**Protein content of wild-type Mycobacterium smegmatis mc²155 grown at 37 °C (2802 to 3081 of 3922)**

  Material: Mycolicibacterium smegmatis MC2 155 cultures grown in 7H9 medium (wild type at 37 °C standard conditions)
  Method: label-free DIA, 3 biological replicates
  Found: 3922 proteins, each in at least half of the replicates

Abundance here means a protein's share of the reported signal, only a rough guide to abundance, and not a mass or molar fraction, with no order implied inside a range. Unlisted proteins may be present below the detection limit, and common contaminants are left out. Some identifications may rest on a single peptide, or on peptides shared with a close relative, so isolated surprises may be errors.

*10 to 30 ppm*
cbiM (Cobalamin biosynthesis protein CbiM); derI1 (D-erythrulose-4-phosphate isomerase 1); eccE3 (ESX-3 secretion system protein EccE3); ehuD (Ectoine/hydroxyectoine ABC transporter, permease protein EhuD); gap (Peptidoglycolipid exporter Gap); ggt (Gamma-glutamyltransferase); hslR (Heat shock protein 15); hybA (Hydrogenase-2, small subunit); ipdE2 (Acyl-CoA dehydrogenase IpdE2); ligD (DNA polymerase LigD, polymerase domain); miaA (tRNA dimethylallyltransferase); MSMEG_0004 (UPF0232 protein MSMEG_0004/MSMEI_0006); MSMEG_0022 (L-ornithine 5-monooxygenase); MSMEG_0064 (Ppe family protein); MSMEG_0136 (Virulence factor Mce family protein, putative); MSMEG_0148 (Transcriptional regulator, TetR family protein); MSMEG_0184 (Transferase); MSMEG_0227 (Transcriptional regulator, TetR family protein); MSMEG_0235 (Probable conserved membrane protein); MSMEG_0236 (Putative conserved transmembrane protein); MSMEG_0291 (Dioxygenase, TauD/TfdA family protein); MSMEG_0318 (AMP-dependent synthetase and ligase); MSMEG_0364 (ESX-1 secretion-associated protein).
MSMEG_0385 (Putative glycosyl transferase); MSMEG_0418 (Succinate dehydrogenase flavoprotein subunit); MSMEG_0438 (Periplasmic binding protein); MSMEG_0444 (Agmatine deiminase); MSMEG_0484 (Formamidase); MSMEG_0501 (Glucosamine-6-phosphate deaminase); MSMEG_0504 (Carbohydrate kinase); MSMEG_0505 (Probable sugar ABC transporter, substrate-binding protein, putative); MSMEG_0549 (ABC transporter, permease protein); MSMEG_0596 (Bacterial regulatory protein, GntR family protein); MSMEG_0625 (AB hydrolase-1 domain-containing protein); MSMEG_0642 (Hypothetical ABC transporter permease protein YliD); MSMEG_0765 (Zinc finger, UBP-type); MSMEG_0848 (NADH ubiquinone oxidoreductase subunit 5); MSMEG_0857 (Uncharacterized protein); MSMEG_0874 (Transcriptional regulator, GntR family protein); MSMEG_0898 (Tagatose-1,6-bisphosphate aldolase GatY); MSMEG_0917 (Transmembrane protein); MSMEG_0973 (Conserved membrane protein); MSMEG_1117 (Transcriptional regulator); MSMEG_1124 (Putative ferredoxin FdxA); MSMEG_1158 (5-oxovalerate dehydrogenase); MSMEG_1175 (Putative transcriptional regulatory protein).
MSMEG_1204 (3-oxoacyl-[acyl-carrier-protein] synthase 2); MSMEG_1211 (Fatty acid desaturase); MSMEG_1279 (Uncharacterized protein MSMEG_1279/MSMEI_1241); MSMEG_1294 (Allantoicase); MSMEG_1297 (Hydroxydechloroatrazine ethylaminohydrolase); MSMEG_1298 (Guanine deaminase); MSMEG_1317 (Transcriptional regulator); MSMEG_1349 (Dgpf domain family protein); MSMEG_1355 (Transcriptional regulator, TetR family protein); MSMEG_1374 (Ribose ABC transporter, periplasmic binding protein); MSMEG_1375 (Tagatose-1,6-bisphosphate aldolase GatY); MSMEG_1376 (Putative xylulose kinase); MSMEG_1391 (Transcriptional regulator, LysR family protein); MSMEG_1397 (Transcriptional regulator, TetR family protein); MSMEG_1446 (NTP pyrophosphohydrolase); MSMEG_1531 (Zinc finger CGNR domain-containing protein); MSMEG_1540 (ATP-dependent RNA helicase); MSMEG_1601 (DUF5319 domain-containing protein); MSMEG_1620 (Uncharacterized protein); MSMEG_1661 (D-alanyl-D-alanine carboxypeptidase); MSMEG_1706 (Xylose transport system permease protein XylH); MSMEG_1738 (Probable conserved transmembrane protein); MSMEG_1741 (TetR-family protein transcriptional regulator).
MSMEG_1772 (Iron-binding zinc finger CDGSH type domain-containing protein); MSMEG_1802 (ChaB protein); MSMEG_1806 (MobA-like NTP transferase domain-containing protein); MSMEG_1818 (Bacterial membrane flanked domain protein); MSMEG_1838 (Cationic amino acid transporter); MSMEG_1841 (Rubredoxin); MSMEG_1855 (Tetratricopeptide repeat protein, putative); MSMEG_1872 (WXG100 family type VII secretion target); MSMEG_1883 (Glycine betaine transporter OpuD); MSMEG_1889 (Putative ribosome small subunit-dependent GTPase RsgA); MSMEG_1904 (Acyl-CoA dehydrogenase); MSMEG_1929 (Uncharacterized protein); MSMEG_1964 (Mitomycin radical oxidase); MSMEG_1980 (Monooxygenase); MSMEG_2044 (Integral membrane transport protein); MSMEG_2067 (Methyltransferase type 12); MSMEG_2100 (Peptidase family protein M20/M25/M40); MSMEG_2112 (Secreted protein); MSMEG_2144 (Uncharacterized protein); MSMEG_2155 (Trans-2-enoyl-CoA reductase); MSMEG_2204 (Carveol dehydrogenase ((+)-trans-carveol dehydrogenase)); MSMEG_2211 (DNA-binding protein); MSMEG_2267 (Tetratricopeptide repeat domain protein).
MSMEG_2369 (LppZ protein); MSMEG_2370 (DoxX subfamily protein, putative); MSMEG_2386 (Transcriptional regulator, IclR family protein); MSMEG_2402 (Dihydroxyacetone kinase); MSMEG_2406 (Transcriptional regulator, TetR family protein, putative); MSMEG_2420 (DUF4878 domain-containing protein); MSMEG_2431 (Amidohydrolase 3); MSMEG_2447 (Regulatory protein); MSMEG_2453 (Transcriptional regulator, GntR family protein); MSMEG_2459 (Transporter ATPase); MSMEG_2496 (NAD-binding protein); MSMEG_2552 (Aldehyde dehydrogenase (NAD) family protein); MSMEG_2637 (Oxidoreductase, Gfo/Idh/MocA family protein); MSMEG_2696 (Putative conserved membrane alanine rich protein); MSMEG_2699 (Erythromycin biosynthesis protein CIII-like C-terminal domain-containing protein); MSMEG_2753 (Transmembrane protein); MSMEG_2764 (Probable conserved alanine rich transmembrane protein); MSMEG_2809 (Polyketide cyclase / dehydrase and lipid transport); MSMEG_2811 (Hydride transferase 1); MSMEG_2867 (3-ketosteroid dehydrogenase); MSMEG_2881 (Aldehyde dehydrogenase); MSMEG_2913 (Hydrolase); MSMEG_2920 (Aldo/keto reductase).
MSMEG_2947 (Polyketide cyclase); MSMEG_2958 (Secreted protein); MSMEG_3018 (Transglutaminase domain protein); MSMEG_3093 (Putative sugar kinase protein); MSMEG_3114 (Photosystem I assembly BtpA); MSMEG_3161 (DUF4333 domain-containing protein); MSMEG_3171 (Uncharacterized protein); MSMEG_3191 (2'-5' RNA ligase family protein); MSMEG_3269 (Putative sugar ABC transporter ATP-binding protein); MSMEG_3306 (Zinc-binding alcohol dehydrogenase); MSMEG_3372 (Transcriptional regulator, ArsR family protein); MSMEG_3384 (Isoflavone reductase); MSMEG_3389 (Putative acetolactate synthase); MSMEG_3406 (Putative transcriptional regulator, TetR family protein); MSMEG_3411 (MOSC domain protein); MSMEG_3423 (Probable IclR family protein regulator); MSMEG_3449 (DNA-binding protein); MSMEG_3472 (Uracil phosphoribosyltransferase); MSMEG_3476 (Peptidase, M48 family protein); MSMEG_3480 (Streptomycin 6-kinase (Streptidine kinase) (Streptomycin6-phosphotransferase) (APH(6))); MSMEG_3491 (Uncharacterized protein); MSMEG_3542 (Uncharacterized protein); MSMEG_3630 (Transcriptional repressor, CopY family protein).
MSMEG_3679 (Phosphohydrolase); MSMEG_3680 (PASTA domain-containing protein); MSMEG_3683 (Uncharacterized protein); MSMEG_3684 (Nuclear transport factor 2 (NTF2) domain family protein); MSMEG_3761 (Putative Clp protease subunit); MSMEG_3765 (Transcriptional regulator); MSMEG_3798 (Uncharacterized protein); MSMEG_3801 (CHAT domain-containing protein); MSMEG_3802 (Tetratricopeptide repeat family protein); MSMEG_3845 (UPF0235 protein MSMEG_3845); MSMEG_3876 (Phosphotransferase enzyme family protein, putative); MSMEG_3917 (Uncharacterized protein); MSMEG_3921 (Uncharacterized protein); MSMEG_3940 (Universal stress protein family protein); MSMEG_4002 (Oxidoreductase, zinc-binding dehydrogenase family protein); MSMEG_4003 (DUF4380 domain-containing protein); MSMEG_4005 (Calcium-binding protein); MSMEG_4057 (Transcriptional regulator, GntR family protein); MSMEG_4067 (Zinc-containing alcohol dehydrogenase superfamily protein); MSMEG_4070 (Transcriptional regulator, TetR family protein, putative); MSMEG_4174 (Transcriptional regulator, IclR family protein); MSMEG_4237 (Probable conserved transmembrane protein); MSMEG_4243 (Serine/threonine-protein kinase PK-1).
MSMEG_4245 (3'-5' exoribonuclease); MSMEG_4271 (DUF8174 domain-containing protein); MSMEG_4332 (Glycerol-3-phosphate dehydrogenase); MSMEG_4336 (DUF3145 domain-containing protein); MSMEG_4389 (Monooxygenase, NtaA/SnaA/SoxA family protein); MSMEG_4502 (Ribosomal RNA small subunit methyltransferase E); MSMEG_4515 (Putative non-ribosomal peptide synthetase); MSMEG_4516 (2,3-dihydroxybenzoate-AMP ligase); MSMEG_4560 (Periplasmic binding protein); MSMEG_4569 (DUF403 domain-containing protein); MSMEG_4577 (DegV family protein); MSMEG_4610 (IgiC, putative); MSMEG_4651 (AP endonuclease, family protein 2); MSMEG_4659 (GntR-family protein transcriptional regulator); MSMEG_4665 (IolE protein); MSMEG_4678 (Mycobacterium membrane protein); MSMEG_4679 (Mycobacterium membrane protein); MSMEG_4707 (Non-heme bromoperoxidase BPO-A2); MSMEG_4737 (Polysaccharide pyruvyl transferase domain-containing protein); MSMEG_4738 (Uncharacterized protein); MSMEG_4828 (Alcohol dehydrogenase, zinc-binding); MSMEG_4858 (Transcriptional regulator, TetR family protein); MSMEG_4884 (Uncharacterized protein).
MSMEG_4888 (Periplasmic binding proteins and sugar binding domain of the LacI family protein, putative); MSMEG_4893 (Putative neutral zinc metallopeptidase); MSMEG_4972 (Acetyltransferase); MSMEG_4973 (Glyoxalase/bleomycin resistance protein/dioxygenase); MSMEG_4995 (Oligopeptide transport system permease protein AppB); MSMEG_5001 (Pesticide degrading monooxygenase); MSMEG_5027 (Glyoxalase family protein); MSMEG_5054 (ABC transporter, quaternary amine uptake transporter (QAT) family protein, substrate-binding protein); MSMEG_5066 (Integral membrane protein); MSMEG_5117 (Proline dehydrogenase); MSMEG_5145 (Extracellular solute-binding protein, family protein 1); MSMEG_5153 (Uncharacterized protein); MSMEG_5159 (DNA-binding response regulator, putative); MSMEG_5162 (Cinnamoyl ester hydrolase); MSMEG_5166 (Na+/solute symporter); MSMEG_5201 (Regulatory protein GntR, HTH); MSMEG_5218 (Ester cyclase); MSMEG_5279 (Rhodanese domain-containing protein); MSMEG_5306 (Transcriptional regulatory protein); MSMEG_5343 (PAS domain S-box/diguanylate cyclase (GGDEF) domain-containing protein); MSMEG_5374 (Glutamate--ammonia ligase); MSMEG_5457 (Shikimate 5-dehydrogenase); MSMEG_5468 (Transmembrane protein).
MSMEG_5469 (Acetyltransferase, GNAT family protein); MSMEG_5472 (5-formyltetrahydrofolate cyclo-ligase); MSMEG_5494 (Acyl-CoA dehydrogenase fadE12); MSMEG_5523 (Peptidase); MSMEG_5560 (Glyoxalase); MSMEG_5563 (AraC-family protein transcriptional regulator); MSMEG_5603 (Transcriptional regulator, ArsR family protein); MSMEG_5633 (Feruloyl-CoA synthetase); MSMEG_5660 (ABC transporter ATP-binding protein); MSMEG_5679 (Putative DNA-binding protein); MSMEG_5688 (Regulatory protein, MarR); MSMEG_5700 (Secreted protein); MSMEG_5724 (Bacterial regulatory protein, MarR family protein); MSMEG_5843 (DUF1707 domain-containing protein); MSMEG_5870 (Sensor histidine kinase PhoR); MSMEG_5878 (Cutinase); MSMEG_5899 (Virulence factor Mce family protein); MSMEG_5924 (Lipoprotein LpqN); MSMEG_5956 (NAD dependent epimerase/dehydratase family protein); MSMEG_5968 (Polysaccharide biosynthesis protein); MSMEG_5969 (Spore protein YkvP/CgeB glycosyl transferase-like domain-containing protein); MSMEG_5993 (Putative acyl-CoA dehydrogenase); MSMEG_6004 (Oxidoreductase, 2-nitropropane dioxygenase family protein).
MSMEG_6005 (RNA polymerase subunit sigma-70); MSMEG_6014 (Putative acyl-CoA dehydrogenase); MSMEG_6015 (Putative acyl-CoA dehydrogenase); MSMEG_6017 (Aminotransferase); MSMEG_6022 (Xylose repressor, ROK-family protein transcriptional regulator); MSMEG_6029 (Serine aminopeptidase S33 domain-containing protein); MSMEG_6030 (Cytochrome p450); MSMEG_6047 (Cation ABC transporter, periplasmic cation-binding protein, putative); MSMEG_6130 (Two-component sensor protein); MSMEG_6138 (Metallopeptidase); MSMEG_6212 (Hemerythrin HHE cation binding domain subfamily protein, putative); MSMEG_6218 (Secreted protein); MSMEG_6263 (Glutamate synthase family protein); MSMEG_6292 (Transcription elongation factor GreA); MSMEG_6293 (Transcriptional regulatory protein); MSMEG_6296 (5-exo-alcohol dehydrogenase); MSMEG_6322 (Diacylglycerol O-acyltransferase); MSMEG_6348 (Uncharacterized protein); MSMEG_6368 (DNA-binding protein); MSMEG_6409 (Acyltransferase family protein); MSMEG_6415 (Uncharacterized protein); MSMEG_6438 (Histone-like protein Hns); MSMEG_6508 (MarR-family protein transcriptional regulator).
MSMEG_6536 (Carboxymuconolactone decarboxylase); MSMEG_6538 (3-oxoacyl-(Acyl-carrier-protein) reductase, putative); MSMEG_6547 (Amidohydrolase 2); MSMEG_6560 (Acyl dehydratase); MSMEG_6632 (Beta subunit of malonate decarboxylase); MSMEG_6692 (Putative glutamine-binding periplasmic protein); MSMEG_6720 (Epoxide hydrolase); MSMEG_6738 (Probable transcriptional regulator YdhC); MSMEG_6755 (Isoflavone reductase); MSMEG_6793 (Uncharacterized protein); MSMEG_6817 (RNA polymerase sigma factor, sigma-70 family protein); MSMEG_6871 (Isomerase); MSMEG_6881 (Transcriptional regulator, GntR family protein); MSMEG_6911 (ABC transporter, ATP-binding protein GluA); murQ (N-acetylmuramic acid 6-phosphate etherase); mycP1 (Mycosin-1); pth (Peptidyl-tRNA hydrolase); resD (DNA-binding response regulator ResD); rhaD (Rhamnulose-1-phosphate aldolase/alcohol dehydrogenase); rocD (Ornithine--oxo-acid transaminase); secBL (SecB-like chaperone SmegB); speB (Agmatinase); sthA (Soluble pyridine nucleotide transhydrogenase).
tag (DNA-3-methyladenine glycosylase I); tatB (Sec-independent protein translocase protein TatB); tatC (Sec-independent protein translocase protein TatC); xerD (Tyrosine recombinase XerD).